**Oryza sativa Os04g0605900 Os04g0605900 protein**

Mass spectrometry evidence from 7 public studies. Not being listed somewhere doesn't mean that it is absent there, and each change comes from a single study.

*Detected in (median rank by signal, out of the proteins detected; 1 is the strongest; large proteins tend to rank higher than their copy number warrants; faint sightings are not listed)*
  seed; no. 310 of 6000 (1 study)
  leaf; no. 580 of 7500 (5 studies, 280 to 6500)
  seedling; no. 830 of 4200 (1 study)
  shoot (Oryza sativa with Rhizoctonia solani); no. 880 of 4300 (1 study)
  shoot; no. 930 of 4300 (1 study)

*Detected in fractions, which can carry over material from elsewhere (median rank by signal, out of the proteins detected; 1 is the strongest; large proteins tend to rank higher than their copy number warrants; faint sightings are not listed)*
  shoot, extracellular vesicles; no. 330 of 3900 (1 study)
  shoot, extracellular vesicles (Oryza sativa with Rhizoctonia solani); no. 460 of 3300 (1 study)

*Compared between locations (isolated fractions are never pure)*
  seed vs leaf — Oryza sativa — 15× higher (n=3)